## Mus musculus Fabp2 Fatty acid-binding protein, intestinal [P55050]

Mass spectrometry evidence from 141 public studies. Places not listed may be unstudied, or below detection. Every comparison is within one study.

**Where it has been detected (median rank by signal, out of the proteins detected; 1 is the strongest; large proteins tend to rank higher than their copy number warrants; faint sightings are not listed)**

  intestine; rank 14 of 6000 (4 studies, 5 to 52)
  small intestine; rank 89 of 5200 (3 studies, 27 to 350)
  small intestine epithelium; rank 120 of 4200 (2 studies, 67 to 170)
  ileum (Mus musculus with Schistosoma mansoni); rank 67 of 1100 (1 study)
  jejunum; rank 160 of 4500 (4 studies, 27 to 290)
  colonic mucus; rank 96 of 1500 (1 study)
  urine; rank 200 of 1300 (2 studies, 120 to 270)
  cecum; rank 380 of 4200 (1 study)
  ileum; rank 240 of 1600 (3 studies, 47 to 340)
  Paneth cells (Mus musculus with Salmonella enterica); rank 460 of 4600 (1 study)
  intestinal juice; rank 130 of 360 (1 study)
  Paneth cells; rank 500 of 4600 (1 study)
  intestinal organoids; rank 530 of 4600 (3 studies, 260 to 2200)
  intestinal epithelial cells; rank 670 of 7300 (1 study)
  colon epithelial cells; rank 790 of 5800 (4 studies, 260 to 2500)
  intestinal crypts; rank 690 of 4100 (1 study)
  liver; rank 840 of 4500 (90 studies, middle half 550 to 1300)
  proximal colon; rank 990 of 5900 (1 study)
  cecal contents (microbial community with Mus musculus); rank 610 of 1800 (1 study)
  stomach; rank 1400 of 7700 (1 study)
  colon absorptive progenitor cells; rank 660 of 1600 (1 study)
  hepatocytes; rank 1100 of 3900 (5 studies, 610 to 3000)
  colon; rank 1000 of 3400 (11 studies, middle half 610 to 1100)
  colon crypt stem cells; rank 760 of 1600 (1 study)
  large intestine; rank 1700 of 7300 (1 study)
  primary hepatocytes; rank 1500 of 4900 (2 studies, 1400 to 1600)
  colon secretory progenitor cells; rank 720 of 1100 (1 study)
  distal colon; rank 1800 of 6000 (1 study)
  colon enterocytes; rank 1000 of 1500 (1 study)
  colon epithelium (Mus musculus with Citrobacter rodentium); rank 2500 of 6300 (1 study)
  colon (Mus musculus with Citrobacter rodentium); rank 2600 of 4700 (1 study)
  subcutaneous adipose tissue; rank 4100 of 8700 (1 study)
  visceral adipose tissue; rank 4200 of 8700 (1 study)
  spleen; rank 5200 of 8400 (2 studies, 5000 to 5400)

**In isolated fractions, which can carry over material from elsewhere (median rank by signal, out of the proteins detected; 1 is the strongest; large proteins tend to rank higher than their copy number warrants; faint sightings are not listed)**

  blood serum, VLDL; rank 160 of 960 (1 study)
  liver, membranes; rank 340 of 3500 (1 study)
  intestinal organoids, mitochondria; rank 590 of 2700 (1 study)
  liver, post-nuclear supernatant; rank 920 of 3800 (1 study)

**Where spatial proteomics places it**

  cytoplasm; liver

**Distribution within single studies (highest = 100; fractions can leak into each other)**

  liver 100, kidney 3, brain 3
  liver 100, kidney 6, brain 6
  small intestine 100, liver 13, large intestine 11

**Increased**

  germ-free vs conventional microbiota [cecum of adult female C57BL/6J mice]: 1.8x (n=7)
  hymeglusin vs untreated control [mouse small intestinal organoids grown in culture]: 1.9x (n=3)
  differentiated enterocyte-like state (Wnt inhibition with IWP-2) vs crypt-like state (Wnt stimulation with CHIR99021) [mini-gut organoids grown from mouse Lgr5+ intestinal stem cells in Matrigel]: 26x (n=3)
  differentiated enterocyte-like state (Wnt inhibition with IWP-2) vs crypt-like state (Wnt stimulation with CHIR99021) [culture medium of mini-gut organoids grown from mouse Lgr5+ intestinal stem cells]: 3.3x (n=2)
  differentiated (Wnt inhibition, IWP-2) vs crypt-like (Wnt stimulation, CHIR99021) [mini-gut organoids grown in Matrigel from mouse Lgr5+ intestinal stem cells]: 26x (n=3)
  4-OHT-induced Cdk8 deletion (Cdk8/19 knockout) vs ethanol vehicle [small intestinal organoids from VillinCreER T2 Cdk8 flox/flox Cdk19 knockout mice]: 2.1x (n=3)
  CDAHFD vs regular chow [liver of mice]: 1.7x (n=6)
  HPRT1 DsiRNA lipid nanoparticles vs no lipid nanoparticles, wild type [liver of mice]: 1.9x (n=3)
  hepatocyte Tsc1 knockout vs wild type [livers of adult female mice after 24 h fasting]: 1.3x (n=4)
  advanced NASH (fibrotic) vs normal [liver of mice]: 2x (n=8)
  lanifibranor (30 mg/kg, 21 days) vs vehicle [liver of female Lal-/- (lysosomal acid lipase-deficient) mice]: 3.1x (n=4)
  with gut microbiota vs germ-free, both fed high oleic safflower oil diet [liver of mice]: 1.5x (n=5)
  high-fat diet vs normal chow diet [liver of mice]: 2.2x (n=8)
  dietary restriction vs ad libitum feeding [small intestinal crypts of young mice]: 2x (n=4)
  proximal tubule megalin deletion vs Cre-negative control, before cardiac arrest and CPR [24 h urine collections from adult LRP2(fl/fl);apoE-Cre mice]: 11x (n=2)

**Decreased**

  wild-type C. rodentium-attached cells (6 dpi) vs uninfected [EpCAM+ colonic epithelial cells sorted from distal colon of C57BL/6 mice]: 6.1x (n=3)
  CRM12 C. rodentium-attached cells (6 dpi) vs uninfected [EpCAM+ colonic epithelial cells sorted from distal colon of C57BL/6 mice]: 4.7x (n=3)
  C. rodentium-attached vs non-attached cells, wild-type infection at 6 dpi [EpCAM+ colonic epithelial cells sorted from distal colon of C57BL/6 mice]: 1.8x (n=3)
  C. rodentium-attached vs non-attached cells, CRM12 infection at 6 dpi [EpCAM+ colonic epithelial cells sorted from distal colon of C57BL/6 mice]: 1.6x (n=3)
  treated vs untreated [distal colon of mice]: 2.8x (n=8)
  wild-type Citrobacter rodentium infection vs uninfected [intestinal epithelial cells isolated from the colon of mice]: 2.2x (n=2)
  Apc/Smad4 intestinal cancer cachexia vs wild-type littermates, females [liver of C57BL/6N-background mice]: 2x (n=2)
  Apc/Smad4 intestinal cancer cachexia vs wild-type littermates, males [liver of C57BL/6N-background mice]: 2.5x (n=2)
  SEKI melanoma xenograft cachexia vs tumour-free controls, females [liver of BALB/c nude mice]: 2.3x (n=2)
  SEKI melanoma xenograft cachexia vs tumour-free controls, males [liver of BALB/c nude mice]: 1.7x (n=2)
  MYC-driven hepatocellular carcinoma (MYC on) vs normal liver (MYC off) [liver of LAP-tTA/tetO-MYC mice]: 2.8x (n=9)
  hepatocyte Tsc1 knockout with RagA GTP vs wild type [livers of adult female mice after 24 h fasting]: 1.6x (n=4)
  Suox knockout vs wild type [liver of mice]: 1.8x (n=5)
  polypharmacy vs untreated control [liver of aged male C57BL/6J mice]: 1.6x (n=8)
  cold (5 °C) vs thermoneutral (30 °C), 3 weeks [liver of male C57BL/6J mice]: 1.7x (n=8)
  C26 tumour-bearing cachexia vs PBS control, both vehicle-treated [liver of adult male CD2F1 mice]: 1.6x (n=4)
  long-acting glucagon analogue vs vehicle, chow diet [liver of mice]: 4x (n=4)
  treated vs untreated [proximal colon of mice]: 1.9x (n=8)

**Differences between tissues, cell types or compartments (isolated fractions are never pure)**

  distal vs proximal colon epithelium [Mus musculus]: 9.5x lower (n=4)
  villi vs crypts, both pair-fed [Mus musculus]: 4.3x higher (n=7)
  kidney vs liver, ZT4 [Mus musculus nuclear extract]: quantified only in Liver ZT4 (n=3)
  Lgr5-high cells vs Lgr5-low cells [Mus musculus]: 2.8x lower (n=12)
  lung vs liver, ZT7 [Mus musculus nuclear extract]: quantified only in Liver ZT7 (n=3)
  lung vs liver, ZT10 [Mus musculus nuclear extract]: quantified only in Liver ZT10 (n=3)